Title: TXNL4A – Thioredoxin-like protein 4A in Homo sapiens [P83876] (entries 1 to 205 of 410)

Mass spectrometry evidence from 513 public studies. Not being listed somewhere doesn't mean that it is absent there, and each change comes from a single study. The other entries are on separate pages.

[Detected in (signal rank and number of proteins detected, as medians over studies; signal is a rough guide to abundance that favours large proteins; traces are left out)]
- 143B cells [#770 of 4500 (1 study)]
- iPSC-derived dopaminergic neurons [#1200 of 8800 (1 study)]
- mammary xenograft tumor (Homo sapiens with Mus musculus) [#1300 of 8100 (1 study)]
- Mast97 cells [#1400 of 8700 (1 study)]
- sweat [#490 of 920 (2 studies, 470 to 510)]
- KCNR cells [#1500 of 8700 (1 study)]
- Merkel cell carcinoma xenograft tumor (Homo sapiens with Mus musculus) [#1800 of 11000 (1 study)]
- MAST109 cells [#1600 of 8700 (1 study)]
- U1 cells (Homo sapiens with Human immunodeficiency virus 1) [#1500 of 6400 (1 study)]
- skeletal muscle fibers [#1000 of 2400 (1 study)]
- THP-1 macrophages (Homo sapiens with Vaccinia virus) [#1700 of 7200 (1 study)]
- MelJuSo cells [#1800 of 6700 (1 study)]
- LS174T cells [#1800 of 6000 (1 study)]
- SNU-C5 cells (Homo sapiens with Escherichia coli) [#2200 of 9100 (1 study)]
- BE(2)-C cells [#2000 of 7400 (1 study)]
- skin-derived mast cells [#1500 of 4100 (1 study)]
- pluripotent stem cells [#1800 of 5600 (1 study)]
- MFM223 and MDA-MB-231 cells [#2000 of 6900 (1 study)]
- colon cancer cells [#1900 of 6100 (1 study)]
- fibroblasts (Homo sapiens with Human betaherpesvirus 5) [#2000 of 6900 (1 study)]
- stratum corneum [#1500 of 3500 (1 study)]
- N/TERT-1 keratinocytes [#2000 of 6900 (1 study)]
- SNU-C5 cells [#2200 of 8000 (1 study)]
- fibroblasts [#2200 of 7300 (3 studies, 2100 to 3400)]
- Flp-In T-REx 293 cells [#2300 of 8300 (1 study)]
- SH-SY5Y cells [#2300 of 7500 (12 studies, middle half 1400 to 3100)]
- iPSC-derived cardiomyocyte differentiation culture [#1700 of 4400 (1 study)]
- mobilized peripheral blood CD34+ cells [#2400 of 8300 (1 study)]
- neural stem cells [#2400 of 8400 (2 studies, 1500 to 3300)]
- Flp-In 293 cells [#2300 of 7700 (1 study)]
- T-ALL cells [#2300 of 7500 (1 study)]
- LNCaP cells [#2200 of 6400 (4 studies, 1800 to 3500)]
- 293T cells [#2400 of 7600 (1 study)]
- 293T cells (Homo sapiens with Severe acute respiratory syndrome coronavirus 2) [#2400 of 7600 (1 study)]
- iPSC-derived neuronal cells [#2400 of 7600 (1 study)]
- iPSC-derived midbrain dopaminergic neurons [#2300 of 6800 (2 studies, 2000 to 2600)]
- CD4+ T cells [#2500 of 7700 (2 studies, 2100 to 2900)]
- leukemic stem/progenitor cells [#2500 of 7800 (1 study)]
- embryonic stem cells [#2600 of 8100 (4 studies, 1500 to 3100)]
- HAP1 cells [#2400 of 7100 (10 studies, middle half 1900 to 2900)]
- THP-1 macrophages [#2100 of 5500 (5 studies, 1500 to 3300)]
- SeAx cells [#1700 of 3500 (1 study)]
- HEK293A cells [#1900 of 4400 (1 study)]
- Jurkat cells [#2200 of 5900 (14 studies, middle half 1600 to 2900)]
- SupT1 cells [#1400 of 2300 (1 study)]
- MM.1S cells [#2300 of 6400 (6 studies, 2100 to 4000)]
- cancer cell lines [#2400 of 6900 (2 studies, 2300 to 2600)]
- lung tumor [#2400 of 6800 (2 studies, 660 to 4200)]
- A673 cells [#2300 of 5900 (2 studies, 1700 to 2800)]
- iPSC-derived endothelial cells [#2400 of 6700 (1 study)]
- A375R cells [#2200 of 5600 (1 study)]
- Caco-2 cells [#2600 of 7400 (1 study)]
- peripheral blood AML blasts [#2200 of 5500 (1 study)]
- SiHa cells (Homo sapiens with Human papillomavirus type 16) [#1900 of 3900 (1 study)]
- 2-cell embryo [#2400 of 6100 (1 study)]
- Huh7 cells (Homo sapiens with Severe acute respiratory syndrome coronavirus 2) [#2600 of 7600 (1 study)]
- HEK293 cells [#2500 of 6900 (33 studies, middle half 1900 to 3100)]
- SW620 cells [#2500 of 6800 (3 studies, 2500 to 3700)]
- 1BR3-hTERT cells [#2600 of 7400 (1 study)]
- NLF cells [#1800 of 3600 (1 study)]
- HEK293 Flp-In cells [#2900 of 8400 (1 study)]
- MKL-1 cells (Homo sapiens with Merkel cell polyomavirus) [#2000 of 3900 (1 study)]
- MEG-01 cells [#2700 of 7300 (2 studies, 1500 to 4000)]
- soleus muscle [#2400 of 5800 (1 study)]
- T-REx-293 cells [#2700 of 7100 (2 studies, 2400 to 3000)]
- MCF7 cells [#2600 of 6600 (15 studies, middle half 2200 to 3700)]
- IMR-90 cells [#2800 of 7500 (1 study)]
- MOLT-4 cells [#2600 of 6100 (1 study)]
- iPSC-derived neurons [#2700 of 6900 (3 studies, 1900 to 3500)]
- H460 cells [#2700 of 6500 (1 study)]
- Calu-3 cells [#2800 of 7400 (2 studies, 2300 to 3400)]
- A549 cells (Homo sapiens with Influenza A virus) [#3100 of 8800 (2 studies, 2600 to 3600)]
- MEL202 R625G-DEG cells [#2900 of 7900 (1 study)]
- GSC456 glioblastoma stem cells [#2800 of 7000 (1 study)]
- myocardium [#2600 of 6000 (1 study)]
- K029A cells [#2600 of 6300 (1 study)]
- neural progenitor cells [#2900 of 7500 (2 studies, 2300 to 3500)]
- Huh7 cells [#2900 of 7300 (8 studies, middle half 2500 to 3900)]
- T cells [#2300 of 4700 (2 studies, 2100 to 2600)]
- MIA PaCa-2 cells [#2600 of 6100 (8 studies, middle half 2400 to 3200)]
- iPSC-derived microglia [#2800 of 6700 (2 studies, 2500 to 3000)]
- OCI-Ly1 cells [#3000 of 7900 (1 study)]
- LUHMES cells [#2300 of 4700 (2 studies, 1800 to 2900)]
- imBMEP-A cells [#2000 of 3500 (1 study)]
- H441 cells [#2500 of 5500 (2 studies, 820 to 4300)]
- Ewing sarcoma xenograft tumors (Homo sapiens with Mus musculus) [#2600 of 5600 (1 study)]
- CD4+CCR6+ T cells [#2400 of 5000 (1 study)]
- AMO-1 cells [#2500 of 5300 (1 study)]
- OCI cells [#1900 of 2900 (1 study)]
- GAMG cells [#2900 of 7000 (2 studies, 1700 to 4100)]
- HPNE cells [#2400 of 4900 (1 study)]
- prostate cancer organoids [#2900 of 7100 (1 study)]
- A431/CCKBR cells [#2100 of 3500 (1 study)]
- LM2 cells [#3000 of 7400 (1 study)]
- TEX cells [#2900 of 6800 (1 study)]
- K562 cells [#2900 of 6900 (17 studies, middle half 2400 to 3500)]
- HCT-15 cells [#2600 of 5400 (1 study)]
- NBL-S cells [#2200 of 3900 (1 study)]
- cervical squamous cell carcinoma cells [#2800 of 6300 (1 study)]
- Caco-2 cells (Homo sapiens with Severe acute respiratory syndrome coronavirus 2) [#2800 of 6300 (2 studies, 2500 to 3100)]
- KM12SM cells [#2900 of 6700 (1 study)]
- cancer-associated fibroblasts [#2900 of 6700 (2 studies, 2700 to 3200)]
- Panc 10.05 cells [#2600 of 5500 (1 study)]
- trophectoderm-like cells [#3300 of 8600 (1 study)]
- AsPC-1 cells [#2900 of 6700 (1 study)]
- U2OS cells [#2900 of 6600 (10 studies, middle half 2400 to 4300)]
- ChiPS4 cells [#2200 of 3900 (1 study)]
- thymus [#2000 of 3100 (1 study)]
- U-937 cells [#2800 of 6100 (4 studies, 1700 to 4000)]
- NALM-6 cells [#3300 of 8100 (1 study)]
- induced pluripotent stem cells [#3200 of 7800 (9 studies, middle half 2000 to 3700)]
- PC-3 cells [#3100 of 7200 (6 studies, 2200 to 3900)]
- SK-MEL-2 cells [#2900 of 6600 (1 study)]
- Ramos cells [#3000 of 6600 (3 studies, 2100 to 4200)]
- granulosa cells [#2500 of 4600 (1 study)]
- intermediate monocytes [#2300 of 4100 (1 study)]
- DLD-1 cells [#3500 of 8900 (3 studies, 2400 to 3800)]
- HUVEC [#3200 of 7500 (4 studies, 2400 to 4800)]
- JeKo-1 cells [#2700 of 5500 (1 study)]
- HCT116 cells [#3000 of 6700 (19 studies, middle half 2600 to 3700)]
- Calu-3 cells (Homo sapiens with Severe acute respiratory syndrome coronavirus 2) [#3200 of 7400 (3 studies, 2400 to 4200)]
- HMC3 cells [#3300 of 8200 (1 study)]
- HT-1080 cells [#3400 of 8500 (2 studies, 3100 to 3800)]
- iPSC-derived midbrain progenitor cells [#3000 of 6700 (1 study)]
- blood platelets [#2400 of 4100 (1 study)]
- SW480 cells [#3200 of 7400 (4 studies, 2800 to 4400)]
- WaGa cells (Homo sapiens with Merkel cell polyomavirus) [#2400 of 4200 (1 study)]
- T2 cells [#2600 of 4700 (1 study)]
- lung [#3500 of 8800 (3 studies, 3200 to 3900)]
- lymphoma cell lines [#3600 of 9100 (1 study)]
- pancreatic tumor [#3400 of 8200 (2 studies, 3000 to 3800)]
- RD cells [#3400 of 7700 (2 studies, 3200 to 3500)]
- HPAC cells [#3000 of 6100 (1 study)]
- foreskin fibroblasts [#3300 of 7200 (1 study)]
- BeWo b30 cells [#2400 of 4000 (1 study)]
- T47D cells [#2900 of 5600 (5 studies, 1200 to 4500)]
- ARPE-19 cells [#3100 of 6600 (2 studies, 3000 to 3200)]
- HEK293T cells (Homo sapiens with Severe acute respiratory syndrome coronavirus 2) [#2800 of 5200 (1 study)]
- Panc-1 cells [#3100 of 6600 (5 studies, 1700 to 4600)]
- dermal fibroblasts [#2900 of 5700 (2 studies, 2200 to 3700)]
- MV4-11 cells [#3000 of 6000 (3 studies, 1500 to 3900)]
- HEK293T cells [#3100 of 6300 (27 studies, middle half 2200 to 3600)]
- hepatocytes [#2600 of 4500 (1 study)]
- melanoma cells [#3400 of 7400 (1 study)]
- cultured cancer cells [#3600 of 8300 (1 study)]
- MRC-5 cells (Homo sapiens with Simian adenovirus Y25 with Severe acute respiratory syndrome coronavirus 2) [#3000 of 5900 (1 study)]
- mammary epithelial and breast cancer cell lines [#2600 of 4300 (1 study)]
- KM12C cells [#3200 of 6800 (1 study)]
- memory T cells [#2900 of 5500 (1 study)]
- RKO cells [#3300 of 7100 (4 studies, 1600 to 3700)]
- HFFF-TERT fibroblasts [#3300 of 6900 (2 studies, 2200 to 4400)]
- teratoma [#2300 of 3400 (1 study)]
- AC16 cells [#3200 of 6500 (2 studies, 3100 to 3300)]
- A549-ACE2 cells [#3000 of 5700 (2 studies, 2800 to 3200)]
- HFFF-TERT fibroblasts (Homo sapiens with Vaccinia virus) [#3300 of 6900 (2 studies, 2300 to 4300)]
- SK-MEL-28 cells [#4200 of 11000 (1 study)]
- A375 cells [#3200 of 6100 (8 studies, middle half 2600 to 3600)]
- MCF7 and T47D cells [#3500 of 7400 (1 study)]
- TIG-3 cells [#3300 of 6700 (1 study)]
- MRC-5 cells [#3100 of 5900 (1 study)]
- embryoid bodies [#3500 of 7200 (1 study)]
- iPSC-derived cardiomyocytes [#4300 of 11000 (1 study)]
- HFFF-TERT fibroblasts (Homo sapiens with human cytomegalovirus) [#3500 of 7300 (1 study)]
- neutrophils [#2900 of 5000 (1 study)]
- SK-MEL-147 cells [#3700 of 8000 (1 study)]
- naive T cells [#3000 of 5400 (1 study)]
- AML cells [#3200 of 6000 (3 studies, 3000 to 3400)]
- fibroblasts (Homo sapiens with Murine respirovirus) [#3500 of 7300 (1 study)]
- D283 Med cells [#4000 of 9600 (1 study)]
- dermal microvascular endothelial cells [#3400 of 6700 (2 studies, 2100 to 4600)]
- QBI-293 cells [#3500 of 7000 (1 study)]
- kidney organoids [#2700 of 4200 (1 study)]
- SK-BR-3 cells [#3100 of 5600 (1 study)]
- Huh7 cells (Homo sapiens with SARS coronavirus) [#3400 of 6500 (1 study)]
- intestinal epithelial cell monolayers [#3100 of 5500 (1 study)]
- astrocytes (Homo sapiens with Human immunodeficiency virus 1 with Severe acute respiratory syndrome coronavirus 2) [#3100 of 5600 (1 study)]
- MDA-MB-231 cells [#3400 of 6500 (12 studies, middle half 3200 to 3800)]
- LPS141 cells [#3400 of 6600 (1 study)]
- SET-2 cells [#3200 of 5900 (1 study)]
- iPSC-derived neural cells [#3800 of 8300 (1 study)]
- LS180 cells [#4400 of 11000 (1 study)]
- prostate cancer cells [#3900 of 8400 (2 studies, 3800 to 4000)]
- N/TERT keratinocytes [#2900 of 4700 (1 study)]
- HepG2 cells [#3600 of 7200 (13 studies, middle half 2500 to 4100)]
- A431 cells [#3300 of 6200 (2 studies, 2700 to 3900)]
- coronary artery endothelial cells [#2900 of 4800 (1 study)]
- BLM cells [#3700 of 7700 (1 study)]
- MDA-MB-468 cells [#3500 of 6700 (3 studies, 3200 to 6400)]
- peripheral blood mononuclear cells [#3300 of 5900 (3 studies, 3100 to 3800)]
- anterior lens capsule [#3200 of 5500 (1 study)]
- germinal vesicle oocytes [#3300 of 6000 (1 study)]
- JJN-3 cells [#3900 of 8400 (1 study)]
- OCI-AML3 cells [#3100 of 5100 (2 studies, 1900 to 4200)]
- 22Rv1 cells [#3200 of 5600 (4 studies, 3000 to 3700)]
- Capan-2 cells [#3000 of 4900 (1 study)]
- AML blasts [#3300 of 5800 (2 studies, 3000 to 3600)]
- NCI-H1975 cells [#3800 of 7900 (1 study)]
- retinal pigment epithelium [#3700 of 7100 (1 study)]
- A549-ACE2 cells (Homo sapiens with Severe acute respiratory syndrome coronavirus 2) [#3300 of 5700 (3 studies, 2800 to 4000)]
- intestinal organoid monolayers (Homo sapiens with microbial community) [#3500 of 6300 (1 study)]
- gastric cancer cell lines [#3800 of 7500 (1 study)]
- astrocytes [#3300 of 5600 (1 study)]
- iPSC-derived astrocytes (Homo sapiens with JC polyomavirus) [#3800 of 7600 (1 study)]
- SW1463 cells [#4100 of 8600 (1 study)]
- breast [#3800 of 7300 (1 study)]